# VIT_00s0531g00050 Acetyl-CoA acetyltransferase, cytosolic 2 in Vitis vinifera [F6HRX1]

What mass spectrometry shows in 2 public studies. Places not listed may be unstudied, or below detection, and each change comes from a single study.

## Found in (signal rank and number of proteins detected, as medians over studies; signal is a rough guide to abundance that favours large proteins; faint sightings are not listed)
berry skin (Vitis vinifera with Vitis labrusca) | #550 of 820 (1 study)
berry skin | #680 of 1000 (1 study)

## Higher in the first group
berry mesocarp of Niagara Rosada grapevine; veraison vs pre-veraison: 2.5-fold (n=3)
berry mesocarp of Niagara Rosada grapevine; post-veraison vs pre-veraison: 5.3-fold (n=3)
berry mesocarp of Niagara Rosada grapevine; post-veraison vs veraison: 2.1-fold (n=3)